## NOP9, Nucleolar protein 9, Homo sapiens (entries 1 to 286 of 572)

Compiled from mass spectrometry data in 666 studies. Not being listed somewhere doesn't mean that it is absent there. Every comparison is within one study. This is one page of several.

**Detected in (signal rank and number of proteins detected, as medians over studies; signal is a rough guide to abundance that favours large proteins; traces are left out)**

soleus muscle; #440 of 5800 (1 study)
HepAD38 cells; #700 of 4400 (1 study)
VL-17A cells; #900 of 6100 (1 study)
cultured breast cell line; #1000 of 6900 (1 study)
SK-BR-3 cells; #960 of 4400 (2 studies, 880 to 1000)
D283 Med cells; #1500 of 9600 (1 study)
NCI-H1568 cells; #1300 of 7200 (1 study)
A549 cells (Homo sapiens with Human adenovirus C serotype 5); #1200 of 5600 (1 study)
LM2 cells; #1400 of 7400 (1 study)
MO3.13 cells; #680 of 1700 (1 study)
osteosarcoma cells; #1400 of 7100 (1 study)
iPSC-derived midbrain progenitor cells; #1500 of 6700 (1 study)
OCI-Ly1 cells; #1600 of 7900 (1 study)
cultured cancer cells; #1700 of 8300 (1 study)
CD4+ T cells; #1600 of 7700 (2 studies, 1000 to 2300)
giant cell tumor of bone cells; #1600 of 7000 (1 study)
HepG2 cells; #1500 of 6400 (18 studies, middle half 950 to 1700)
K029A cells; #1500 of 6600 (1 study)
KM12 cells; #1600 of 6700 (1 study)
pancreatic stroma; #1400 of 5300 (1 study)
WaGa cells (Homo sapiens with Merkel cell polyomavirus); #1300 of 4200 (1 study)
JeKo-1 cells; #1500 of 5500 (1 study)
HCT-15 cells; #1400 of 5400 (1 study)
SCC-25 cells; #1100 of 3300 (1 study)
MCF7-TR cells; #1100 of 3100 (1 study)
TEX cells; #1700 of 6800 (1 study)
bone marrow mesenchymal stem cells; #1700 of 7100 (1 study)
LS174T cells; #1600 of 6000 (1 study)
LS1034 cells; #1900 of 7900 (1 study)
induced pluripotent stem cells; #1800 of 7300 (17 studies, middle half 1200 to 2400)
PeTa cells; #1300 of 3700 (1 study)
osteoblasts; #1800 of 7100 (1 study)
NCI-H660 cells; #2100 of 9500 (1 study)
trophectoderm-like cells; #2000 of 8600 (1 study)
PNT1A cells; #1600 of 5300 (1 study)
Flp-In T-REx 293 cells; #2000 of 8300 (1 study)
PEO1 cells; #1800 of 6300 (1 study)
PSN1 cells; #2100 of 8900 (1 study)
iPSC-derived neuronal cells; #2000 of 7600 (1 study)
lymphoblastoid cells; #1400 of 3600 (2 studies, 1000 to 1700)
iPSC-derived neural cells; #2100 of 8300 (1 study)
SaOS-2 cells; #1900 of 7000 (1 study)
OV231 cells; #2000 of 7200 (1 study)
DAOY cells; #2000 of 7000 (1 study)
LNCaP AI cells; #1900 of 6700 (1 study)
LNCaP cells; #1900 of 6300 (5 studies, 1600 to 2900)
MelJuSo cells; #1700 of 5000 (2 studies, 1100 to 2200)
HMC3 cells; #2200 of 8100 (2 studies, 1800 to 2600)
MOLT-4 cells; #1800 of 5600 (2 studies, 1700 to 1900)
iPSC-derived cardiac cells; #2000 of 6800 (1 study)
BxPC-3 cells; #1400 of 3400 (2 studies)
HD-MB03 cells; #1600 of 4300 (2 studies, 580 to 2700)
AML blasts; #1900 of 5800 (2 studies, 1800 to 1900)
JJN-3 cells; #2300 of 8400 (1 study)
NCI-H929 cells; #2300 of 8500 (1 study)
SU.86.86 cells; #2300 of 7900 (1 study)
NALM-6 cells; #2300 of 8100 (1 study)
epithelial cells; #1400 of 2900 (1 study)
patient-derived tumoroids; #2100 of 6600 (1 study)
peripheral blood AML blasts; #1900 of 5500 (1 study)
T24 cells; #2200 of 7700 (2 studies, 1700 to 2800)
A549-ACE2 cells (Homo sapiens with Severe acute respiratory syndrome-related coronavirus); #1900 of 5700 (1 study)
BE(2)-C cells; #1900 of 5400 (2 studies, 1700 to 2000)
Ewing sarcoma xenograft tumors (Homo sapiens with Mus musculus); #1900 of 5600 (1 study)
prostate cancer cells; #2400 of 8400 (2 studies, 2100 to 2600)
SD-1 cells; #2000 of 5700 (1 study)
A549 cells (Homo sapiens with Simian adenovirus Y25 with Severe acute respiratory syndrome coronavirus 2); #2100 of 6400 (1 study)
H441 cells; #2300 of 7600 (3 studies, 1900 to 2400)
T cells; #1700 of 4200 (4 studies, 1500 to 3600)
HSC-6 cells; #1500 of 3200 (1 study)
mesangial cells; #2200 of 6800 (1 study)
AGS cells; #2000 of 5300 (3 studies, 1400 to 2600)
HL-60 cells; #2100 of 5700 (3 studies, 1600 to 2200)
intestinal epithelial cell monolayers; #2000 of 5500 (1 study)
embryoid bodies; #2300 of 7200 (1 study)
MDA-MB-231-LM2 cells; #2100 of 5600 (1 study)
LP-1 cells; #2500 of 8100 (1 study)
HAP1 cells; #2300 of 7100 (11 studies, middle half 1900 to 2900)
Huh7 cells (Homo sapiens with Severe acute respiratory syndrome coronavirus 2); #2400 of 7600 (1 study)
ACH-3P cells; #1400 of 2600 (1 study)
EBC-1 cells; #2400 of 7100 (1 study)
T2 cells; #1900 of 4700 (1 study)
ventricular zone; #1400 of 2600 (1 study)
UM-UC-3 cells; #2000 of 5200 (1 study)
embryonic stem cells; #2400 of 7100 (6 studies, 1800 to 3600)
GP2d cells; #2200 of 6200 (1 study)
Huh1 cells; #2200 of 5900 (2 studies, 1800 to 2500)
MCF-7 cells; #2300 of 6400 (21 studies, middle half 1700 to 2700)
1321N1 cells; #3000 of 11000 (1 study)
dermal microvascular endothelial cells; #2300 of 6700 (2 studies, 2200 to 2500)
RKO cells; #2200 of 5900 (7 studies, 1900 to 3500)
HaCaT cells; #2600 of 8400 (3 studies, 2500 to 3000)
293T cells (Homo sapiens with Severe acute respiratory syndrome coronavirus 2); #2500 of 7600 (1 study)
293T cells; #2500 of 7600 (1 study)
jejunal enteroids; #2400 of 6700 (1 study)
Huh7 xenograft tumor (Homo sapiens with Mus musculus); #1900 of 4400 (1 study)
U-87 MG cells; #2600 of 7900 (2 studies, 1900 to 3300)
bladder cancer cell lines; #2000 of 4900 (1 study)
lymphoma cell lines; #2800 of 9100 (1 study)
TIG-3 cells; #2400 of 6700 (1 study)
A549-ACE2 cells (Homo sapiens with Severe acute respiratory syndrome coronavirus 2); #2200 of 5700 (3 studies, 1900 to 3200)
skin tumor; #2400 of 6500 (1 study)
A549-ACE2 cells; #2200 of 5700 (3 studies, 2100 to 3100)
epidermis of skin equivalent; #1800 of 3700 (1 study)
1BR3-hTERT cells; #2600 of 7400 (1 study)
22Rv1 cells; #2200 of 5600 (6 studies, 1500 to 3700)
LX-2 cells; #2600 of 7300 (2 studies, 1600 to 3500)
KG-1a cells; #2300 of 6000 (1 study)
THP-1 macrophages (Homo sapiens with Vaccinia virus); #2600 of 7200 (1 study)
KBM-7 cells; #2600 of 7500 (1 study)
NB4 cells; #2400 of 6000 (1 study)
Kasumi-1 cells; #2200 of 5200 (2 studies, 2100 to 2300)
neural stem cells; #2800 of 8400 (2 studies, 2300 to 3300)
SUM159PT cells; #2300 of 5600 (5 studies, 1800 to 3300)
colorectal tumor; #2800 of 8000 (2 studies, 1700 to 3800)
NT2-D1 cells; #2100 of 4800 (1 study)
KG-1 cells; #2400 of 6000 (1 study)
jejunal mucosa; #2500 of 6400 (1 study)
LS180 cells; #3200 of 11000 (1 study)
ME-1 cells; #2400 of 5800 (1 study)
THP-1 macrophages; #2300 of 5500 (4 studies, 1500 to 3500)
OE33 cells; #2100 of 4600 (2 studies, 1300 to 2900)
RC-K8 cells; #2800 of 7800 (1 study)
enteroids; #2500 of 6300 (1 study)
Huh7 cells; #2700 of 7400 (9 studies, middle half 2600 to 3200)
pluripotent stem cells; #2400 of 5600 (1 study)
RS4;11 cells; #2400 of 5800 (1 study)
mobilized peripheral blood CD34+ cells; #2900 of 8300 (1 study)
EOL-1 cells; #2400 of 5900 (1 study)
OVCAR-3 cells; #2900 of 8700 (2 studies, 2800 to 3100)
leukemic stem/progenitor cells; #2800 of 7800 (1 study)
MD55A3 cells; #2800 of 7700 (1 study)
BT-474 cells; #2400 of 5800 (4 studies, 900 to 2800)
low-grade serous ovarian cancer cells; #1800 of 3400 (1 study)
SW1463 cells; #2900 of 8600 (1 study)
MEL202 R625G-DEG cells; #2800 of 7900 (1 study)
blastocyst; #2400 of 5800 (1 study)
AML cells; #2400 of 5800 (4 studies, 1500 to 3300)
induced hepatocytes; #2500 of 5900 (1 study)
SK-N-BE(2) cells (Homo sapiens with Human alphaherpesvirus 3); #2400 of 5600 (1 study)
PL-21 cells; #2400 of 5700 (1 study)
AMO-1 cells; #2300 of 5300 (1 study)
NCI-H2030 cells; #2400 of 5600 (2 studies, 1900 to 2900)
peripheral blood leukemia cells; #2400 of 5600 (3 studies, 1800 to 2500)
medulloblastoma; #2800 of 7700 (2 studies, 2600 to 3100)
SCaBER cells; #2400 of 5400 (1 study)
iPSC-derived cardiomyocyte differentiation culture; #2100 of 4400 (1 study)
THP-1 cells; #2500 of 6100 (8 studies, middle half 2100 to 3200)
A549-hACE2 cells (Homo sapiens with Severe acute respiratory syndrome coronavirus 2); #2700 of 6700 (1 study)
NLF cells; #2000 of 3600 (1 study)
HCT116 cells; #2500 of 6000 (23 studies, middle half 2100 to 3000)
A549-hACE2 cells; #2700 of 6700 (1 study)
DLD-1 cells; #2900 of 7800 (4 studies, 2000 to 3400)
B cells; #2300 of 4900 (2 studies, 1700 to 2900)
brain microvascular endothelial cells; #2400 of 5100 (4 studies, 930 to 2800)
Burkitt lymphoma tumor; #2300 of 4900 (1 study)
SIG-M5 cells; #2500 of 5800 (1 study)
Huh7 cells (Homo sapiens with MERS coronavirus); #2800 of 6900 (1 study)
U-937 cells; #2700 of 6400 (3 studies, 2400 to 3600)
MCF7 and T47D cells; #2900 of 7400 (1 study)
HEL92.1.7 cells; #2600 of 5800 (1 study)
HUVEC-CS cells; #2600 of 5900 (1 study)
HaCaT cells (Homo sapiens with Human alphaherpesvirus 1); #2600 of 5800 (1 study)
iPSC-derived neurons; #2800 of 6900 (5 studies, 1400 to 3800)
pancreatic cancer cells; #2700 of 6300 (3 studies, 2400 to 2700)
cholangiocytes; #2900 of 7500 (1 study)
QH cells; #2000 of 3500 (1 study)
SCC13 cells; #2200 of 4400 (1 study)
N/TERT-1 keratinocytes; #2800 of 6900 (1 study)
lentoid bodies; #3200 of 8700 (1 study)
medulloblastoma tumor; #3100 of 8300 (1 study)
KMS-34 cells; #2300 of 4700 (1 study)
COR-L24 cells; #3100 of 8500 (1 study)
MKL-1 cells (Homo sapiens with Merkel cell polyomavirus); #2100 of 3900 (1 study)
MV4-11 cells; #2800 of 6300 (6 studies, 1700 to 3800)
Jurkat cells; #2900 of 6800 (11 studies, middle half 2700 to 3700)
colon cancer cells; #2700 of 6100 (1 study)
A549 cells; #2800 of 6500 (22 studies, middle half 2500 to 3300)
PC-3 cells; #2800 of 6600 (8 studies, middle half 2600 to 3000)
SK-MEL-28 cells; #3600 of 11000 (1 study)
KM12L4a cells; #2600 of 5600 (1 study)
Ramos cells; #2600 of 5500 (4 studies, 1700 to 4600)
tumor pericytes; #2600 of 5600 (1 study)
A549 cells (Homo sapiens with Influenza A virus); #2900 of 7100 (4 studies, 2200 to 3800)
OCI-AML5 cells; #2700 of 5900 (1 study)
SF188 cells; #1800 of 2800 (1 study)
A549 cells (Homo sapiens with Severe acute respiratory syndrome coronavirus 2); #2700 of 6000 (2 studies, 2400 to 3000)
A375 cells; #3100 of 8000 (5 studies, 1000 to 5200)
RD cells; #3100 of 7700 (2 studies, 2800 to 3400)
iPSC-derived endothelial cells; #2900 of 6700 (1 study)
C-28/I2 cells; #2200 of 3800 (1 study)
skeletal muscle fibers; #2000 of 3200 (1 study)
NB1 cells; #3200 of 8300 (2 studies, 2900 to 3500)
Caco-2 cells; #2700 of 5700 (4 studies, 1800 to 3400)
KYSE-270 cells; #3200 of 8300 (1 study)
organotypic epidermis; #2900 of 6700 (1 study)
iPS cells; #2300 of 4300 (3 studies, 1900 to 2800)
MCF10A cells; #3000 of 7200 (5 studies, 1400 to 4200)
brain; #2800 of 6300 (1 study)
liver sinusoidal endothelial cells; #3000 of 6800 (1 study)
BT-20 cells; #3200 of 8100 (1 study)
naive T cells; #2600 of 5400 (1 study)
HT-29 cells; #3100 of 7500 (5 studies, 1100 to 3600)
GAMG cells; #3000 of 7000 (2 studies)
MOLM-13 cells; #2800 of 5800 (3 studies, 1200 to 2800)
brainstem organoids; #2000 of 3000 (1 study)
vertebra bone marrow; #2700 of 5400 (1 study)
OV81.2 cells; #3100 of 7200 (1 study)
SK-N-BE(2) cells; #3000 of 6600 (2 studies, 2200 to 3700)
fibroblasts; #3000 of 6800 (3 studies, 2700 to 3700)
stem cell-derived cerebral organoids; #2700 of 5600 (1 study)
PLB-985 cells; #2800 of 5900 (1 study)
fibroblasts (Homo sapiens with Human betaherpesvirus 5); #3100 of 6900 (1 study)
MM6 cells; #2800 of 5900 (1 study)
kidney tubular epithelial cells; #3500 of 9200 (1 study)
A2780 cells; #3200 of 7300 (3 studies, 2600 to 3600)
BT-549 cells; #2800 of 5900 (4 studies, 2200 to 3200)
fibroblasts (Homo sapiens with human cytomegalovirus); #3000 of 6600 (1 study)
ovarian clear cell carcinoma cells; #2900 of 6100 (1 study)
92-1 cells; #2000 of 2900 (1 study)
SEM cells; #3300 of 8100 (1 study)
conventional CD4+ T cells; #2000 of 3000 (1 study)
HEK293T cells; #2900 of 6000 (26 studies, middle half 2100 to 3300)
T-ALL cells; #3200 of 7500 (1 study)
prostate tumor orthograft (Homo sapiens with Mus musculus); #2000 of 3000 (1 study)
hESC-derived organoids; #3100 of 7200 (1 study)
SH-SY5Y cells; #3200 of 7500 (10 studies, middle half 2700 to 3900)
A673 cells; #2900 of 5900 (2 studies, 1900 to 3800)
SK-N-BE(2)-C cells; #2600 of 4700 (1 study)
gastric cancer cell lines; #3200 of 7500 (1 study)
regulatory T cells; #2100 of 3100 (1 study)
pancreas; #2700 of 5400 (2 studies, 2600 to 2900)
CD8+ CAR-T cells; #3000 of 6400 (1 study)
diffuse intrinsic pontine glioma cells; #2300 of 3800 (1 study)
induced neurons; #2900 of 5900 (5 studies, 2200 to 4700)
LM3 cells; #2700 of 5300 (1 study)
tumor; #3000 of 6200 (1 study)
A431 cells; #3400 of 7900 (3 studies, 2600 to 5300)
Calu-3 cells; #3300 of 7400 (2 studies, 2800 to 3700)
ChiPS4 cells; #2300 of 3900 (1 study)
DKFZ-BT66 cells; #2900 of 5700 (1 study)
HEK293 cells; #3200 of 7100 (31 studies, middle half 2800 to 3800)
OCI-AML2 cells; #2800 of 5200 (2 studies, 2600 to 3000)
HT-1080 cells; #3500 of 8500 (2 studies, 3100 to 3900)
NBL-S cells; #2400 of 3900 (1 study)
OVCAR-8 cells; #3100 of 6300 (2 studies, 2400 to 3700)
CuFi-5 cells; #2300 of 3700 (1 study)
SK-MEL-147 cells; #3400 of 8000 (1 study)
UT-7 cells; #2900 of 5900 (1 study)
iPSC-derived myoblasts; #2900 of 5700 (1 study)
neural progenitor cells; #3300 of 7300 (3 studies, 2300 to 3600)
SET-2 cells; #3000 of 5900 (1 study)
HBEC3-KT cells; #2600 of 4600 (1 study)
colon organoids; #3400 of 7500 (1 study)
rectal cancer; #2500 of 4000 (1 study)
HPAC cells; #3000 of 6100 (1 study)
QBI-293 cells; #3300 of 7000 (1 study)
nasal epithelium ALI culture; #2600 of 4300 (1 study)
OCI-AML3 cells; #2800 of 5200 (2 studies)
ovarian tumor; #3400 of 7300 (3 studies, 3300 to 3700)
hTERT RPE-1 cells; #3500 of 7800 (2 studies, 3100 to 3800)
lung; #3700 of 8800 (3 studies, 2600 to 4900)
jejunal enterocytes; #3100 of 6200 (1 study)
cerebral organoids; #3400 of 7200 (4 studies, 2400 to 4000)
HFF-1 cells (Homo sapiens with Human betaherpesvirus 5); #2800 of 5100 (1 study)
pancreatic cancer cell lines; #2400 of 3500 (1 study)
chronic lymphocytic leukemia cells; #2500 of 4000 (2 studies, 2400 to 2600)
Merkel cell carcinoma xenograft tumor (Homo sapiens with Mus musculus); #4100 of 11000 (1 study)
nasal epithelium ALI culture (Homo sapiens with Severe acute respiratory syndrome coronavirus 2); #2600 of 4300 (1 study)
skin organoid epidermis; #3400 of 7100 (1 study)
T-REx-293 cells; #3400 of 7100 (2 studies, 3300 to 3400)
HUVEC; #3500 of 7500 (4 studies, 2500 to 4300)
ML-2 cells; #3100 of 5800 (1 study)
MDA-MB-468 cells; #3200 of 6200 (4 studies, 1300 to 4000)
liver metastasis; #3400 of 7000 (1 study)
dermal lymphatic endothelial cells; #2700 of 4600 (1 study)
mesenchymal stem cells; #3400 of 6900 (2 studies, 1600 to 5100)
cortical organoids; #3200 of 6100 (1 study)
dermal fibroblasts; #3500 of 7500 (2 studies)
OPM-2 cells; #3700 of 8100 (1 study)
urothelial cells; #3500 of 7500 (1 study)
NCI-H1975 cells; #3600 of 7900 (1 study)
memory T cells; #3000 of 5500 (1 study)
Calu-3 cells (Homo sapiens with Severe acute respiratory syndrome coronavirus 2); #3500 of 7400 (3 studies, 3000 to 3800)
acute myeloid leukemia cells; #2700 of 4300 (1 study)
143B cells; #2800 of 4500 (1 study)